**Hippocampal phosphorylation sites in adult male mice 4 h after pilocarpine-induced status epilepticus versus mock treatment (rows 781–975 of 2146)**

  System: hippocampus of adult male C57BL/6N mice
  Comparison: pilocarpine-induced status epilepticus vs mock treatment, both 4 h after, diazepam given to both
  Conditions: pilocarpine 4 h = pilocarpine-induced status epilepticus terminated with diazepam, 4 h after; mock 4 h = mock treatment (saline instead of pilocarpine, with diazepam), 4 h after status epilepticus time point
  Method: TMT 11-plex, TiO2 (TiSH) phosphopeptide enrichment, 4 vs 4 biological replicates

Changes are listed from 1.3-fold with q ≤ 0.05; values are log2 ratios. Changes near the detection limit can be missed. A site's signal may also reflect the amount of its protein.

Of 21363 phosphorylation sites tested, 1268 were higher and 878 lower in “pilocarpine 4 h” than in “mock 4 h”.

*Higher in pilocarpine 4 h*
  Upf3b S453 UPF3 regulator of nonsense transcripts homolog B (yeast) [Q3ULL6]	+0.8, 4/4 agree
  Dcps T21 m7GpppX diphosphatase [Q9DAR7]	+0.8, 4/4 agree
  Nfix S265 Nuclear factor 1 X-type [P70257]	+0.8, 4/4 agree
  Nfasc S1174 Neurofascin [Q810U3]	+0.8, 4/4 agree
  Zranb2 S266 Zinc finger Ran-binding domain-containing protein 2 [Q9R020]	+0.8, 4/4 agree
  Bin2 S392 Bridging integrator 2 [D3Z6Q9]	+0.8, 4/4 agree
  Mmtag2 S242 Multiple myeloma tumor-associated protein 2 homolog [Q99LX5]	+0.8, 4/4 agree
  Ddx50 S39 ATP-dependent RNA helicase DDX50 [Q99MJ9]	+0.8, 4/4 agree
  Pds5a S1300 Sister chromatid cohesion protein PDS5 homolog A [Q6A026]	+0.8, 4/4 agree
  Tbc1d10b S619 TBC1 domain family member 10B [Q8BHL3]	+0.8, 4/4 agree
  Tp53bp1 T569 TP53-binding protein 1 [P70399]	+0.8, 4/4 agree
  Atg2b S1159 Autophagy-related protein 2 homolog B [Q80XK6]	+0.8, 4/4 agree
  Iqsec2 S1113 IQ motif and SEC7 domain-containing protein 2 [Q5DU25]	+0.8, 4/4 agree
  Iws1 S666 Protein IWS1 homolog [Q8C1D8]	+0.8, 4/4 agree
  Rock2 S1052 Rho-associated protein kinase [P70336]	+0.8, 4/4 agree
  Basp1 S54 Brain acid soluble protein 1 [Q91XV3]	+0.8, 4/4 agree
  Pcdh8 S802 Protocadherin-8 [Q7TSK3]	+0.8, 4/4 agree
  Map2 S364 Microtubule-associated protein 2 [P20357]	+0.8, 4/4 agree
  Rpl6 S21 Large ribosomal subunit protein eL6 [P47911]	+0.8, 4/4 agree
  Epb41l2 S580 Band 4.1-like protein 2 [O70318]	+0.8, 4/4 agree
  Rbm8a S42 RNA-binding protein 8A [Q9CWZ3]	+0.8, 4/4 agree
  Basp1 T55 Brain acid soluble protein 1 [Q91XV3]	+0.8, 4/4 agree
  Ahnak S136 AHNAK nucleoprotein [E9Q616]	+0.8, 4/4 agree
  Bod1l S864 Biorientation of chromosomes in cell division protein 1-like 1 [E9Q6J5]	+0.8, 4/4 agree
  Sorbs2 S456 Sorbin and SH3 domain-containing protein 2 [Q3UTJ2]	+0.8, 4/4 agree
  Safb S405 Scaffold attachment factor B1 [D3YXK2]	+0.8, 4/4 agree
  Rpl34 S113 Large ribosomal subunit protein eL34 [Q9D1R9]	+0.8, 4/4 agree
  Ppfia3 S69 Liprin-alpha-3 [P60469]	+0.8, 4/4 agree
  Arhgap5 S590 Rho GTPase-activating protein 5 [P97393]	+0.8, 4/4 agree
  Champ1 S532 Chromosome alignment-maintaining phosphoprotein 1 [Q8K327]	+0.8, 4/4 agree
  Map4 S254 Microtubule-associated protein 4 [P27546]	+0.8, 4/4 agree
  Prickle2 T126 Prickle-like protein 2 [Q80Y24]	+0.8, 4/4 agree
  Top2b S1537 DNA topoisomerase 2-beta [Q64511]	+0.8, 4/4 agree
  Pde11a S446 Dual 3',5'-cyclic-AMP and -GMP phosphodiesterase 11A [P0C1Q2]	+0.8, 4/4 agree
  Tmem35a S148 Novel acetylcholine receptor chaperone [Q9D328]	+0.8, 4/4 agree
  Bptf S929 Bromodomain PHD finger transcription factor [A2A655]	+0.8, 4/4 agree
  Zmym2 S305 Zinc finger MYM-type protein 2 [Q9CU65]	+0.8, 4/4 agree
  Matr3 S14 Matrin-3 [Q8K310]	+0.8, 4/4 agree
  Sra1 T199 Steroid receptor RNA activator 1 [Q80VJ2]	+0.8, 4/4 agree
  Cog7 S506 Conserved oligomeric Golgi complex subunit 7 [Q3UM29]	+0.8, 4/4 agree
  Ahctf1 S1980 Protein ELYS [Q8CJF7]	+0.8, 4/4 agree
  Ahctf1 T1979 Protein ELYS [Q8CJF7]	+0.8, 4/4 agree
  Zc3hc1 S68 Nuclear-interacting partner of ALK [Q80YV2]	+0.8, 4/4 agree
  Rgs20 S86 Regulator of G-protein signaling 20 [Q9QZB1]	+0.8, 4/4 agree
  Rbm6 S743 RNA binding motif protein 6 [S4R1W5]	+0.8, 4/4 agree
  Ptpn5 S39 Tyrosine-protein phosphatase non-receptor type 5 [P54830]	+0.8, 4/4 agree
  Dennd1a S538 DENN domain-containing protein 1A [Q8K382]	+0.8, 4/4 agree
  Map2 S422 Microtubule-associated protein 2 [P20357]	+0.8, 4/4 agree
  Tjp1 T379 Tight junction protein ZO-1 [P39447]	+0.8, 4/4 agree
  Dmwd S145 Dystrophia myotonica WD repeat-containing protein [Q08274]	+0.8, 4/4 agree
  Pnn S703 Pinin [O35691]	+0.8, 4/4 agree
  Rps6ka3 T419 Ribosomal protein S6 kinase alpha-3 [P18654]	+0.8, 4/4 agree
  Agap2 S175 Arf-GAP with GTPase, ANK repeat and PH domain-containing protein 2 [Q3UHD9]	+0.8, 4/4 agree
  Phf3 S1742 PHD finger protein 3 [B2RQG2]	+0.8, 4/4 agree
  Phf2 S1057 Lysine-specific demethylase PHF2 [Q9WTU0]	+0.8, 4/4 agree
  Rasa2 S233 Ras GTPase-activating protein 2 [P58069]	+0.8, 4/4 agree
  Pcsk7 S489 Proprotein convertase subtilisin/kexin type 7 [Q61139]	+0.7, 4/4 agree
  Hnrnpk S379 Heterogeneous nuclear ribonucleoprotein K [P61979]	+0.7, 4/4 agree
  Golga5 S153 Golgin subfamily A member 5 [Q9QYE6]	+0.7, 4/4 agree
  Zc3h11a S740 Zinc finger CCCH domain-containing protein 11A [Q6NZF1]	+0.7, 4/4 agree
  Cwc25 S309 Pre-mRNA-splicing factor CWC25 homolog [Q9DBF7]	+0.7, 4/4 agree
  Hspa4 S554 Heat shock 70 kDa protein 4 [Q61316]	+0.7, 4/4 agree
  Dctn2 S300 Dynactin subunit 2 [Q99KJ8]	+0.7, 4/4 agree
  2310035C23Rik T200 LisH domain and HEAT repeat-containing protein KIAA1468 [E9QM90]	+0.7, 4/4 agree
  Mapk3 Y205 Mitogen-activated protein kinase 3 [Q63844]	+0.7, 4/4 agree
  Rbm15 S686 RNA-binding protein 15 [Q0VBL3]	+0.7, 4/4 agree
  Abi2 Y393 Abl interactor 2 [P62484]	+0.7, 4/4 agree
  Cwc25 S307 Pre-mRNA-splicing factor CWC25 homolog [Q9DBF7]	+0.7, 4/4 agree
  Syngap1 S842 Ras/Rap GTPase-activating protein SynGAP [F6SEU4]	+0.7, 4/4 agree
  Trim25 S424 E3 ubiquitin/ISG15 ligase TRIM25 [Q61510]	+0.7, 4/4 agree
  Cops5 S284 COP9 signalosome complex subunit 5 [O35864]	+0.7, 4/4 agree
  Dbn1 S274 Drebrin [Q9QXS6]	+0.7, 4/4 agree
  Ina S78 Alpha-internexin [P46660]	+0.7, 4/4 agree
  Atxn2l S166 Ataxin-2-like protein [Q7TQH0]	+0.7, 4/4 agree
  Exoc8 S142 Exocyst complex component 8 [Q6PGF7]	+0.7, 4/4 agree
  Ehbp1 S1061 EH domain-binding protein 1 [Q69ZW3]	+0.7, 4/4 agree
  Lrrc47 S293 Leucine-rich repeat-containing protein 47 [Q505F5]	+0.7, 4/4 agree
  Ints12 S354 Integrator complex subunit 12 [Q9D168]	+0.7, 4/4 agree
  Tiam2 S1116 Rho guanine nucleotide exchange factor TIAM2 [Q6ZPF3]	+0.7, 4/4 agree
  Snx1 S188 Sorting nexin-1 [Q9WV80]	+0.7, 4/4 agree
  Palld S901 Palladin [Q9ET54]	+0.7, 4/4 agree
  Ubr5 S1543 E3 ubiquitin-protein ligase UBR5 [Q80TP3]	+0.7, 4/4 agree
  Rere S679 Arginine-glutamic acid dipeptide repeats protein [Q80TZ9]	+0.7, 4/4 agree
  Map1a T2031 Microtubule-associated protein 1A [Q9QYR6]	+0.7, 4/4 agree
  Arhgap39 S299 Rho GTPase-activating protein 39 [P59281]	+0.7, 4/4 agree
  Ppp3ca S462 Protein phosphatase 3 catalytic subunit alpha [P63328]	+0.7, 4/4 agree
  Brsk1 S275 Serine/threonine-protein kinase BRSK1 [Q5RJI5]	+0.7, 4/4 agree
  Ctif S299 CBP80/20-dependent translation initiation factor [Q6PEE2]	+0.7, 4/4 agree
  Iqsec2 Y313 IQ motif and SEC7 domain-containing protein 2 [Q5DU25]	+0.7, 4/4 agree
  Trmt44 S76 Probable tRNA (uracil-O(2)-)-methyltransferase [Q9D2Q2]	+0.7, 4/4 agree
  Myo6 S1123 Unconventional myosin-VI [Q64331]	+0.7, 4/4 agree
  Map2 T552 Microtubule-associated protein 2 [P20357]	+0.7, 4/4 agree
  Errfi1 S251 ERBB receptor feedback inhibitor 1 [Q99JZ7]	+0.7, 4/4 agree
  Pakap S995 A-kinase anchor protein 2 [O54931]	+0.7, 4/4 agree
  Macroh2a1 T178 Core histone macro-H2A.1 [Q9QZQ8]	+0.7, 4/4 agree
  Zc3h14 S146 Zinc finger CCCH domain-containing protein 14 [Q8BJ05]	+0.7, 4/4 agree
  Acbd5 S395 Acyl-CoA-binding domain-containing protein 5 [Q5XG73]	+0.7, 4/4 agree
  Nhsl2 S846 NHS-like protein 2 [B1AXH1]	+0.7, 4/4 agree

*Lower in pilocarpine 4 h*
  Pdcd4 S76 Programmed cell death protein 4 [Q61823]	-0.5, 4/4 agree
  Hspa4 S781 Heat shock 70 kDa protein 4 [Q61316]	-0.5, 4/4 agree
  Atxn2 S827 Ataxin-2 [O70305]	-0.5, 4/4 agree
  Mpp2 S42 MAGUK p55 subfamily member 2 [Q9WV34]	-0.5, 4/4 agree
  Htatsf1 S543 17S U2 SnRNP complex component HTATSF1 [Q8BGC0]	-0.5, 4/4 agree
  Lppr4 S416 Lipid phosphate phosphatase-related protein type 4 [A0A0G2JGY9]	-0.5, 4/4 agree
  Baz1b S312 Tyrosine-protein kinase BAZ1B [Q9Z277]	-0.5, 4/4 agree
  Cracdl S465 Capping protein inhibiting regulator of actin like [E9Q3M9]	-0.5, 4/4 agree
  Hcrtr2 S402 Orexin receptor type 2 [P58308]	-0.5, 4/4 agree
  Begain S200 Brain-enriched guanylate kinase-associated protein [Q68EF6]	-0.5, 4/4 agree
  Gpr161 S258 G-protein coupled receptor 161 [B2RPY5]	-0.5, 4/4 agree
  Dlgap3 S783 Disks large-associated protein 3 [Q6PFD5]	-0.5, 4/4 agree
  Cap1 S265 Adenylyl cyclase-associated protein 1 [P40124]	-0.5, 4/4 agree
  Ppp3ca S469 Protein phosphatase 3 catalytic subunit alpha [P63328]	-0.5, 4/4 agree
  Elfn2 S530 Protein phosphatase 1 regulatory subunit 29 [Q68FM6]	-0.5, 4/4 agree
  Camk2b T381 Calcium/calmodulin-dependent protein kinase type II subunit beta [P28652]	-0.5, 4/4 agree
  Clip4 S609 CAP-Gly domain-containing linker protein 4 [Q8CI96]	-0.5, 4/4 agree
  Brd3 S543 Bromodomain-containing protein 3 [Q8K2F0]	-0.5, 4/4 agree
  Acin1 S491 Apoptotic chromatin condensation inducer in the nucleus [Q9JIX8]	-0.5, 4/4 agree
  Disp2 S1198 Protein dispatched homolog 2 [Q8CIP5]	-0.5, 4/4 agree
  Chrm1 S451 Muscarinic acetylcholine receptor M1 [P12657]	-0.5, 4/4 agree
  Map1a S2209 Microtubule-associated protein 1A [Q9QYR6]	-0.5, 4/4 agree
  Dlg4 S295 Disks large homolog 4 [Q62108]	-0.5, 4/4 agree
  Pum2 S177 Pumilio homolog 2 [Q80U58]	-0.5, 4/4 agree
  Rpap3 S429 RNA polymerase II-associated protein 3 [Q9D706]	-0.5, 4/4 agree
  Nup153 T407 Nuclear pore complex protein Nup153 [E9Q3G8]	-0.5, 4/4 agree
  Wdr59 S634 WD repeat-containing protein 59 [Q8C0M0]	-0.5, 4/4 agree
  Mga S352 MAX gene-associated protein [A2AWL7]	-0.5, 4/4 agree
  Sipa1l3 S1248 Signal-induced proliferation-associated 1-like protein 3 [G3X9J0]	-0.5, 4/4 agree
  Epb4.1l1 T549 Band 4.1-like protein 1 [E9PV14]	-0.5, 4/4 agree
  Chgb S100 Secretogranin-1 [P16014]	-0.5, 4/4 agree
  Cbarp S584 Voltage-dependent calcium channel beta subunit-associated regulatory protein [Q66L44]	-0.5, 4/4 agree
  Atxn2 S741 Ataxin-2 [O70305]	-0.5, 4/4 agree
  Bsn S3768 Protein bassoon [O88737]	-0.5, 4/4 agree
  Arhgef6 S639 Rho guanine nucleotide exchange factor 6 [Q8K4I3]	-0.5, 4/4 agree
  Map2 T1445 Microtubule-associated protein 2 [P20357]	-0.5, 4/4 agree
  Zranb2 S290 Zinc finger Ran-binding domain-containing protein 2 [Q9R020]	-0.5, 4/4 agree
  Chgb S308 Secretogranin-1 [P16014]	-0.5, 4/4 agree
  Kctd16 T340 BTB/POZ domain-containing protein KCTD16 [Q5DTY9]	-0.5, 4/4 agree
  Chgb S314 Secretogranin-1 [P16014]	-0.5, 4/4 agree
  Plch2 T983 1-phosphatidylinositol 4,5-bisphosphate phosphodiesterase eta-2 [A2AP18]	-0.5, 4/4 agree
  Cacnb1 S59 Voltage-dependent L-type calcium channel subunit beta-1 [Q8R3Z5]	-0.5, 4/4 agree
  Mtcl3 S745 Microtubule cross-linking factor 3 [Q6NZL0]	-0.5, 4/4 agree
  Camkv S436 CaM kinase-like vesicle-associated protein [Q3UHL1]	-0.5, 4/4 agree
  Atxn2l S333 Ataxin-2-like protein [Q7TQH0]	-0.5, 4/4 agree
  Map7d2 S401 MAP7 domain-containing protein 2 [A2AG50]	-0.5, 4/4 agree
  Ak5 S504 Adenylate kinase isoenzyme 5 [Q920P5]	-0.5, 4/4 agree
  Nbea T1254 Neurobeachin [Q9EPN1]	-0.5, 4/4 agree
  Shisa7 S260 Protein shisa-7 [Q8C3Q5]	-0.5, 4/4 agree
  Ttbk1 S1236 Tau-tubulin kinase 1 [Q6PCN3]	-0.5, 4/4 agree
  Hivep2 S1042 Transcription factor HIVEP2 [Q3UHF7]	-0.5, 4/4 agree
  Topaz1 T6 Protein TOPAZ1 [E5FYH1]	-0.5, 4/4 agree
  Ica1 S324 Islet cell autoantigen 1 [P97411]	-0.5, 4/4 agree
  Shroom2 S1089 Protein Shroom2 [A2ALU4]	-0.5, 4/4 agree
  Ddn T399 Dendrin [Q80TS7]	-0.5, 4/4 agree
  Hivep2 S314 Transcription factor HIVEP2 [Q3UHF7]	-0.5, 4/4 agree
  Heca S245 Hdc homolog, cell cycle regulator [Q3V1N5]	-0.5, 4/4 agree
  Sstr2 S343 Somatostatin receptor type 2 [P30875]	-0.5, 4/4 agree
  Klf13 S163 Krueppel-like factor 13 [Q9JJZ6]	-0.5, 4/4 agree
  Smc5 S26 Structural maintenance of chromosomes protein 5 [Q8CG46]	-0.5, 4/4 agree
  Smc5 S25 Structural maintenance of chromosomes protein 5 [Q8CG46]	-0.5, 4/4 agree
  Cep170 S985 Centrosomal protein of 170 kDa [Q6A065]	-0.5, 4/4 agree
  Rps10 T126 40S ribosomal protein S10 [P63325]	-0.5, 4/4 agree
  Kcnip4 S8 Kv channel-interacting protein 4 [Q6PHZ8]	-0.5, 4/4 agree
  Fzd3 S580 Frizzled-3 [Q61086]	-0.5, 4/4 agree
  Marcks S267 Myristoylated alanine-rich C-kinase substrate [P26645]	-0.5, 4/4 agree
  Sptbn1 S2340 Spectrin beta chain, non-erythrocytic 1 [Q62261]	-0.5, 4/4 agree
  Iqsec1 S513 IQ motif and SEC7 domain-containing protein 1 [Q8R0S2]	-0.5, 4/4 agree
  Ppp1r35 S59 Protein phosphatase 1 regulatory subunit 35 [Q9D8C8]	-0.5, 4/4 agree
  Fam160a2 S529 FTS and Hook-interacting protein [F8WHJ1]	-0.5, 4/4 agree
  Acap2 S378 Arf-GAP with coiled-coil, ANK repeat and PH domain-containing protein 2 [Q6ZQK5]	-0.5, 4/4 agree
  Brsk1 S601 Serine/threonine-protein kinase BRSK1 [Q5RJI5]	-0.5, 4/4 agree
  Palm S122 Paralemmin-1 [Q9Z0P4]	-0.5, 4/4 agree
  Begain S524 Brain-enriched guanylate kinase-associated protein [Q68EF6]	-0.5, 4/4 agree
  Tecr S58 Very-long-chain enoyl-CoA reductase [Q9CY27]	-0.5, 4/4 agree
  Rasgrf1 S845 Ras-specific guanine nucleotide-releasing factor 1 [P27671]	-0.5, 4/4 agree
  Tmsb4x T40 Thymosin beta-4 [P20065]	-0.5, 4/4 agree
  Krit1 S22 Krev interaction trapped protein 1 [Q6S5J6]	-0.5, 4/4 agree
  Bod1l S240 Biorientation of chromosomes in cell division protein 1-like 1 [E9Q6J5]	-0.5, 4/4 agree
  Fip1l1 S508 Pre-mRNA 3'-end-processing factor FIP1 [Q9D824]	-0.5, 4/4 agree
  Faim2 S7 Protein lifeguard 2 [Q8K097]	-0.5, 4/4 agree
  Cramp1l S27 Protein cramped-like [A0A3B2W7C5]	-0.5, 4/4 agree
  Camkv S404 CaM kinase-like vesicle-associated protein [Q3UHL1]	-0.5, 4/4 agree
  1700024P16Rik T160 FYN-binding protein 2 [E9PZ08]	-0.5, 4/4 agree
  Ralbp1 S34 RalA-binding protein 1 [Q62172]	-0.5, 4/4 agree
  Xrn2 S868 5'-3' exoribonuclease 2 [Q9DBR1]	-0.5, 4/4 agree
  Mapre2 S208 Microtubule-associated protein RP/EB family member 2 [Q8R001]	-0.5, 4/4 agree
  Acap3 S381 Arf-GAP with coiled-coil, ANK repeat and PH domain-containing protein [A2ADA6]	-0.5, 4/4 agree
  Larp7 S227 La-related protein 7 [Q05CL8]	-0.5, 4/4 agree
  Rasal2 S960 RAS protein activator like 2 [D3YUS5]	-0.5, 4/4 agree
  Grin2b Y1369 Glutamate receptor ionotropic, NMDA 2B [Q01097]	-0.5, 4/4 agree
  Agap2 S424 Arf-GAP with GTPase, ANK repeat and PH domain-containing protein 2 [Q3UHD9]	-0.5, 4/4 agree
  Camsap1 S1135 Calmodulin-regulated spectrin-associated protein 1 [A2AHC3]	-0.5, 4/4 agree
  Fam160a2 S834 FTS and Hook-interacting protein [F8WHJ1]	-0.5, 4/4 agree
  Luzp1 S515 Leucine zipper protein 1 [Q8R4U7]	-0.5, 4/4 agree
  Amer3 S263 APC membrane recruitment protein 3 [Q6NS69]	-0.5, 4/4 agree
  Cbarp S273 Voltage-dependent calcium channel beta subunit-associated regulatory protein [Q66L44]	-0.5, 4/4 agree